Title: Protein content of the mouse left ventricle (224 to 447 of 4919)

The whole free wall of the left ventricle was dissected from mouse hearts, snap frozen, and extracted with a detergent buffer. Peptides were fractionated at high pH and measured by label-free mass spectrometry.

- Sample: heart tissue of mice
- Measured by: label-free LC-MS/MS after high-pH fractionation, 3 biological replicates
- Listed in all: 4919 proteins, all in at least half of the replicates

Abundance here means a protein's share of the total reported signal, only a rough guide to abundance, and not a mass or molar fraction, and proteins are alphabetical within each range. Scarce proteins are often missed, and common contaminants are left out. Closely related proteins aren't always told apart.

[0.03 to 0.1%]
gene_name	description
Acad8	acyl-Coenzyme A dehydrogenase family, member 8
Actg1	Actin, cytoplasmic 2
Actn4	Alpha-actinin-4
Adh5	Alcohol dehydrogenase class-3
Adk	Adenosine kinase
Adprhl1	Inactive ADP-ribosyltransferase ARH2
Adssl1	adenylosuccinate synthetase like 1
Afg3l2	Mitochondrial inner membrane m-AAA protease component AFG3L2
Agl	amylo-1,6-glucosidase, 4-alpha-glucanotransferase
Ak2	Adenylate kinase 2, mitochondrial
Ak3	GTP:AMP phosphotransferase AK3, mitochondrial
Akr1b10	aldo-keto reductase family 1, member B10 (aldose reductase)
Aldh5a1	Succinate-semialdehyde dehydrogenase, mitochondrial
Apoa2	Apolipoprotein A-II
Apoa4	Apolipoprotein A-IV
Apoe	Apolipoprotein E
Apool	MICOS complex subunit Mic27
Arhgdia	Rho GDP-dissociation inhibitor 1
Atp1a2	Sodium/potassium-transporting ATPase subunit alpha-2
Atp1b1	Sodium/potassium-transporting ATPase subunit beta-1
Atp5f1d	ATP synthase F(1) complex subunit delta, mitochondrial
Atp5f1e	ATP synthase F(1) complex subunit epsilon, mitochondrial
Atp5if1	ATPase inhibitor, mitochondrial
Atp5mf	ATP synthase F(0) complex subunit f, mitochondrial
Atp5mj	ATP synthase F(0) complex subunit j, mitochondrial
Auh	AU RNA binding protein/enoyl-coenzyme A hydratase
Bcat2	Branched-chain-amino-acid aminotransferase, mitochondrial
Bdh1	D-beta-hydroxybutyrate dehydrogenase, mitochondrial
Bsg	Basigin
C1qbp	complement component 1, q subcomponent binding protein
Ca2	Carbonic anhydrase 2
Calr	Calreticulin
Cat	Catalase
Cavin2	Caveolae-associated protein 2
Cavin4	Caveolae-associated protein 4
Cct2	T-complex protein 1 subunit beta
Cct3	T-complex protein 1 subunit gamma
Cct4	T-complex protein 1 subunit delta
Cct5	T-complex protein 1 subunit epsilon
Cct6a	chaperonin containing Tcp1, subunit 6a (zeta)
Cct8	T-complex protein 1 subunit theta
Cd36	Platelet glycoprotein 4
Ces1d	Carboxylesterase 1D
Cfl1	cofilin 1, non-muscle
Cfl2	Cofilin-2
Ckb	Creatine kinase B-type
Clic4	Chloride intracellular channel protein 4
Clip1	CAP-Gly domain-containing linker protein 1
Cltc	Clathrin heavy chain 1
Clybl	Citramalyl-CoA lyase, mitochondrial
Coq6	Ubiquinone biosynthesis monooxygenase COQ6, mitochondrial
Coq9	Ubiquinone biosynthesis protein COQ9, mitochondrial
Cox17	Cytochrome c oxidase copper chaperone
Cox6a2	Cytochrome c oxidase subunit 6A2, mitochondrial
Ctnna1	Catenin alpha-1
Ctsd	Cathepsin D
Dbi	diazepam binding inhibitor
Dbt	Lipoamide acyltransferase component of branched-chain alpha-keto acid dehydrogenase complex, mitochondrial
Ddt	D-dopachrome decarboxylase
Dnm1l	dynamin 1-like
Dpysl2	Dihydropyrimidinase-related protein 2
Dsp	Desmoplakin
Eci2	Enoyl-CoA delta isomerase 2
Eef1d	eukaryotic translation elongation factor 1 delta (guanine nucleotide exchange protein)
Ehd1	EH domain-containing protein 1
Ehd2	EH domain-containing protein 2
Ehd4	EH domain-containing protein 4
Eif5a	Eukaryotic translation initiation factor 5A-1
Eprs1	Bifunctional glutamate/proline--tRNA ligase
Esd	S-formylglutathione hydrolase
Fabp5	Fatty acid-binding protein 5
Fam162a	Protein FAM162A
Fga	Fibrinogen alpha chain
Fgb	Fibrinogen beta chain
Fgg	Fibrinogen gamma chain
Fkbp1a	Peptidyl-prolyl cis-trans isomerase FKBP1A
Fkbp4	Peptidyl-prolyl cis-trans isomerase FKBP4
Flna	Filamin-A
Gc	Vitamin D-binding protein
Gdi2	Rab GDP dissociation inhibitor beta
Gfm1	Elongation factor G, mitochondrial
Glo1	glyoxalase 1
Glud1	Glutamate dehydrogenase 1, mitochondrial
Gm3839	predicted pseudogene 3839
Grhpr	Glyoxylate reductase/hydroxypyruvate reductase
Grpel1	GrpE protein homolog 1, mitochondrial
Gsta4	Glutathione S-transferase A4
Gstk1	Glutathione S-transferase kappa 1
Gstm1	Glutathione S-transferase Mu 1
Gstm2	Glutathione S-transferase Mu 2
Gsto1	Glutathione S-transferase omega-1
Gstp1/Gstp2	Glutathione S-transferase P 1
Gyg	glycogenin
H1-0	Histone H1.0
Hibadh	3-hydroxyisobutyrate dehydrogenase, mitochondrial
Hint2	Adenosine 5'-monophosphoramidase HINT2
Hk2	Hexokinase-2
Hmgb1	High mobility group protein B1
Hnrnpa2b1	Heterogeneous nuclear ribonucleoproteins A2/B1
Hnrnpk	Heterogeneous nuclear ribonucleoprotein K
Hpx	Hemopexin
Hsd17b4	Peroxisomal multifunctional enzyme type 2
Hsp90aa1	Heat shock protein HSP 90-alpha
Hsp90b1	Endoplasmin
Hspa4	heat shock protein 4
Iars2	Isoleucine--tRNA ligase, mitochondrial
Idh1	Isocitrate dehydrogenase [NADP] cytoplasmic
Kgd4	Alpha-ketoglutarate dehydrogenase component 4
Kng1	kininogen 1
Ktn1	kinectin 1
Lamb1	Laminin subunit beta-1
Lamc1	laminin, gamma 1
Lap3	Cytosol aminopeptidase
Letm1	Mitochondrial proton/calcium exchanger protein
Lgals1	Galectin-1
Lmna	Prelamin-A/C
Macrod1	ADP-ribose glycohydrolase MACROD1
Map4	Microtubule-associated protein 4
Mccc2	Methylcrotonoyl-CoA carboxylase beta chain, mitochondrial
Me3	NADP-dependent malic enzyme, mitochondrial
Mif	Macrophage migration inhibitory factor
Mmut	Methylmalonyl-CoA mutase, mitochondrial
Mtatp8	ATP synthase F(0) complex subunit 8
Mtco2	Cytochrome c oxidase subunit 2
Mylk3	Myosin light chain kinase 3
Nampt	Nicotinamide phosphoribosyltransferase
Ndufa12	NADH dehydrogenase (ubiquinone) 1 alpha subcomplex, 12
Ndufa13	NADH dehydrogenase [ubiquinone] 1 alpha subcomplex subunit 13
Ndufa5	NADH dehydrogenase [ubiquinone] 1 alpha subcomplex subunit 5
Ndufa7	NADH dehydrogenase [ubiquinone] 1 alpha subcomplex subunit 7
Ndufab1	Acyl carrier protein, mitochondrial
Ndufb10	NADH dehydrogenase [ubiquinone] 1 beta subcomplex subunit 10
Ndufb3	NADH dehydrogenase [ubiquinone] 1 beta subcomplex subunit 3
Ndufb4	NADH dehydrogenase [ubiquinone] 1 beta subcomplex subunit 4
Ndufb5	NADH dehydrogenase [ubiquinone] 1 beta subcomplex subunit 5, mitochondrial
Ndufb7	NADH dehydrogenase [ubiquinone] 1 beta subcomplex subunit 7
Ndufb9	NADH dehydrogenase [ubiquinone] 1 beta subcomplex subunit 9
Ndufc2	NADH dehydrogenase [ubiquinone] 1 subunit C2
Ndufs3	NADH dehydrogenase [ubiquinone] iron-sulfur protein 3, mitochondrial
Ndufs4	NADH dehydrogenase (ubiquinone) Fe-S protein 4
Ndufs5	NADH dehydrogenase [ubiquinone] iron-sulfur protein 5
Ndufs6	NADH dehydrogenase [ubiquinone] iron-sulfur protein 6, mitochondrial
Ndufs7	NADH dehydrogenase [ubiquinone] iron-sulfur protein 7, mitochondrial
Ndufs8	NADH dehydrogenase [ubiquinone] iron-sulfur protein 8, mitochondrial
Nid1	Nidogen-1
Npepps	Puromycin-sensitive aminopeptidase
Oat	Ornithine aminotransferase, mitochondrial
P4hb	Protein disulfide-isomerase
Pabpc4	poly(A) binding protein, cytoplasmic 4
Pcbp1	Poly(rC)-binding protein 1
Pccb	Propionyl-CoA carboxylase beta chain, mitochondrial
Pcx	pyruvate carboxylase
Pdgfrb	Platelet-derived growth factor receptor beta
Pdlim5	PDZ and LIM domain protein 5
Plec	Plectin
Plg	Plasminogen
Plin3	Perilipin-3
Ppa2	Inorganic pyrophosphatase 2, mitochondrial
Ppp2r1a	Serine/threonine-protein phosphatase 2A 65 kDa regulatory subunit A alpha isoform
Psap	prosaposin
Psma7	Proteasome subunit alpha type-7
Reep5	receptor accessory protein 5
Rnh1	Ribonuclease inhibitor
Rpl10/Rpl10l	Large ribosomal subunit protein uL16
Rpl3l	Large ribosomal subunit protein uL3-like
Rpl4	Large ribosomal subunit protein uL4
Rpl5	Large ribosomal subunit protein uL18
Rpl6	Large ribosomal subunit protein eL6
Rpl7	Large ribosomal subunit protein uL30
Rpl7a	Large ribosomal subunit protein eL8
Rpl8	Large ribosomal subunit protein uL2
Rplp2	Large ribosomal subunit protein P2
Rps13	Small ribosomal subunit protein uS15
Rps16	Small ribosomal subunit protein uS9
Rps19	Small ribosomal subunit protein eS19
Rps20	Small ribosomal subunit protein uS10
Rps3	Small ribosomal subunit protein uS3
Rps3a	Small ribosomal subunit protein eS1
Rps4x	Small ribosomal subunit protein eS4
Rps5	Small ribosomal subunit protein uS7
Rps7	Small ribosomal subunit protein eS7
Rps8	Small ribosomal subunit protein eS8
Rps9	Small ribosomal subunit protein uS4
Rpsa	Small ribosomal subunit protein uS2
S100a1	S100 calcium binding protein A1
Scp2	Sterol carrier protein 2
Selenbp1	Methanethiol oxidase
Serpina1c	serine (or cysteine) peptidase inhibitor, clade A, member 1C
Serpina1e	Alpha-1-antitrypsin 1-5
Serpinb6a	serine (or cysteine) peptidase inhibitor, clade B, member 6a
Serpinc1	Antithrombin-III
Sirt5	NAD-dependent protein deacylase sirtuin-5, mitochondrial
Slc25a11	Mitochondrial 2-oxoglutarate/malate carrier protein
Slc25a12	Electrogenic aspartate/glutamate antiporter SLC25A12, mitochondrial
Slc25a13	Electrogenic aspartate/glutamate antiporter SLC25A13, mitochondrial
Slc25a5	ADP/ATP translocase 2
Smyd1	Histone-lysine N-methyltransferase Smyd1
Sorbs2	sorbin and SH3 domain containing 2
Spr	sepiapterin reductase
Spta1	Spectrin alpha chain, erythrocytic 1
Stip1	Stress-induced-phosphoprotein 1
Suclg2	Succinate--CoA ligase [GDP-forming] subunit beta, mitochondrial
Tacc2	transforming, acidic coiled-coil containing protein 2
Tagln2	Transgelin-2
Tcp1	T-complex protein 1 subunit alpha
Tgm2	Protein-glutamine gamma-glutamyltransferase 2
Timm44	Mitochondrial import inner membrane translocase subunit TIM44
Tmsb4x	Thymosin beta-4
Tnnc1	Troponin C, slow skeletal and cardiac muscles
Tns1	Tensin-1
Tpm4	Tropomyosin alpha-4 chain
Tpt1	Translationally-controlled tumor protein
Trap1	Heat shock protein 75 kDa, mitochondrial
Ttr	Transthyretin
Tuba1b	Tubulin alpha-1B chain
Txn	Thioredoxin
Txnrd2	thioredoxin reductase 2
Unc45b	Protein unc-45 homolog B
Uqcrh	Cytochrome b-c1 complex subunit 6, mitochondrial
Vapb	vesicle-associated membrane protein, associated protein B and C
Vdac3-ps1	voltage-dependent anion channel 3, pseudogene 1
Wdr1	WD repeat-containing protein 1
Xirp1	xin actin-binding repeat containing 1
Ywhaz	14-3-3 protein zeta/delta